GET3D (ATPase GET3D, chloroplastic) in Arabidopsis thaliana [Q6DYE4]

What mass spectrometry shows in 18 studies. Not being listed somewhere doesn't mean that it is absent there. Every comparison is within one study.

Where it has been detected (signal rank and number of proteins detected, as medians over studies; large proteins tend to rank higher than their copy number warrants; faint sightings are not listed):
• shoot  #1600 of 6000 (3 studies, 730 to 2800)
• seed  #2700 of 7800 (1 study)
• rosette  #2400 of 4600 (2 studies, 2300 to 2500)
• leaf epidermis (Arabidopsis thaliana with Fusarium graminearum)  #2300 of 3600 (1 study)
• seedling  #3000 of 5100 (6 studies, 2400 to 3400)
• whole plant  #3700 of 5600 (4 studies, 2400 to 4500)

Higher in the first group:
• 24 h white light vs 0 h (etiolated) [whole seedlings of Arabidopsis thaliana Col-0 grown 3 days in the dark]: 2.6× (n=3)
• 48 h white light vs 0 h (etiolated) [whole seedlings of Arabidopsis thaliana Col-0 grown 3 days in the dark]: 3.7× (n=3)
• 72 h white light vs 0 h (etiolated) [whole seedlings of Arabidopsis thaliana Col-0 grown 3 days in the dark]: 5.4× (n=3)
• 96 h white light vs 0 h (etiolated) [whole seedlings of Arabidopsis thaliana Col-0 grown 3 days in the dark]: 5.2× (n=3)
• snap33-1 mutant vs wild type [12-day-old Arabidopsis thaliana seedlings]: 2.9× (n=3)
• carbon starvation vs control with carbon, in atg7 knockout [Arabidopsis thaliana plants]: 2.9× (n=4)